PPA1 Inorganic pyrophosphatase in Macaca mulatta

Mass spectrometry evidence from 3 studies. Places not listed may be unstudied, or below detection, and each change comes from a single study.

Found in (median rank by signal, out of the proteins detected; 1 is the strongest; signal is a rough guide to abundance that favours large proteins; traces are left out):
• adrenal gland  #220 of 7100 (1 study)
• pancreas  #320 of 5300 (1 study)
• thymus  #480 of 6800 (1 study)
• liver  #410 of 4900 (1 study)
• cecum  #500 of 6500 (1 study)
• stomach  #500 of 6600 (1 study)
• duodenum  #550 of 5900 (1 study)
• supramarginal gyrus  #590 of 6200 (1 study)
• skin of back  #570 of 5300 (1 study)
• spleen  #650 of 6400 (1 study)
• pituitary gland  #730 of 7200 (1 study)
• hypothalamus  #680 of 6100 (1 study)
• superior temporal gyrus  #690 of 6000 (1 study)
• kidney  #710 of 5900 (1 study)
• thyroid gland  #670 of 5000 (1 study)
• frontal pole  #750 of 6000 (1 study)
• ileocecum  #720 of 5300 (1 study)
• lung  #800 of 6200 (1 study)
• uterus  #760 of 4800 (1 study)
• aortic arch  #820 of 4800 (1 study)
• ovary  #820 of 4400 (1 study)
• primary visual cortex  #450 of 1200 (1 study)
• fallopian tube  #1000 of 6400 (1 study)
• carotid artery  #920 of 4500 (1 study)
• facial skin  #860 of 3400 (1 study)
• dorsolateral prefrontal cortex  #490 of 1100 (1 study)
• femoral artery  #1000 of 3500 (1 study)
• entorhinal cortex  #660 of 1300 (1 study)
• skeletal muscle  #870 of 2000 (1 study)
• femoral vein  #1500 of 3300 (1 study)
• seminal plasma  #1100 of 1600 (1 study)